== Myocyte-specific enhancer factor 2B (MEF2B), Homo sapiens ==

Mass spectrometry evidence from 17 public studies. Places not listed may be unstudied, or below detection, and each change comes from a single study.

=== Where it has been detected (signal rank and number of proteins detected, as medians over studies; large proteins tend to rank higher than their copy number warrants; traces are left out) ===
Ramos cells; #1100 of 5500 (4 studies, 820 to 1600)
Burkitt lymphoma tumor; #2600 of 4900 (1 study)
HMy2.C1R cells; #3900 of 7700 (1 study)
RC-K8 cells; #5100 of 7800 (1 study)
OCI-Ly1 cells; #5200 of 7900 (1 study)
LP-1 cells; #5700 of 8100 (1 study)

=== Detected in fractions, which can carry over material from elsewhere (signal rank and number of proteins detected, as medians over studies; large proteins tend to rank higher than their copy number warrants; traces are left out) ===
SU-DHL-5 cells, chromatin; #410 of 3400 (1 study)

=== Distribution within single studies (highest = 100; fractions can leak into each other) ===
MN-60 cells 100, CCRF-SB cells 57, TANOUE cells 50, COG-LL-356h cells 31, down to MOLT-16 cells 4
SNU-387 cells 100, PH5CH hepatocytes 76, Huh7 cells 46, Hep3B cells 41, down to PLC/PRF/5 cells 9
SNU-387 cells 100, PH5CH-LTm cells 80, PH5CH cells 76, Huh7 cells 47, down to PLC/PRF/5 cells 9

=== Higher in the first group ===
10 mM FAC vs untreated [human Huh7 hepatoma cells]: 2.8x (n=4)
10 mM FAC with copper vs untreated [human Huh7 hepatoma cells]: 2x (n=4)

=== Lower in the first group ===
DOT1L inhibitor plus EZH2 inhibitor vs DMSO [human OCI-Ly18 diffuse large B cell lymphoma cells]: 2.3x (n=4)
DOT1L inhibitor plus EZH2 inhibitor vs DMSO [human OCI-Ly8 diffuse large B cell lymphoma cells]: 1.6x (n=4)

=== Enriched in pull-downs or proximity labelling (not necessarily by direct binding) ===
anti-PCGF6 pull-down vs rabbit IgG, DMSO-treated cells [RIME pull-downs from human OCI-Ly7 lymphoma cells]: 2.1x (n=4)

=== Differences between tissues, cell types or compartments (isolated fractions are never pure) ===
HepG2 cells vs PH5CH hepatocytes [Homo sapiens]: 3.8x lower (n=3)

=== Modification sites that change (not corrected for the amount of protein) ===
T196 phosphorylation (Q02080): 30 min anti-IgM stimulation vs unstimulated, both with DMSO solvent [human BL-2 Burkitt lymphoma cells]: 1.4x lower (n=2)